Cricetulus griseus RNA-binding protein 10 (I79_004977)

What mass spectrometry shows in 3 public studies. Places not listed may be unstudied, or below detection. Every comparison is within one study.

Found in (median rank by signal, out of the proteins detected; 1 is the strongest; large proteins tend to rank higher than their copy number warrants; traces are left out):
CHO-K1GS cells  #830 of 4700 (1 study)
CHO-K1 cells  #1900 of 5000 (2 studies, 1800 to 2000)

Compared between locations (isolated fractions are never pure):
small extracellular vesicles vs soluble host cell protein, late death phase, in Cricetulus griseus CHO-K1 cells: quantified only in HCP late death (n=2)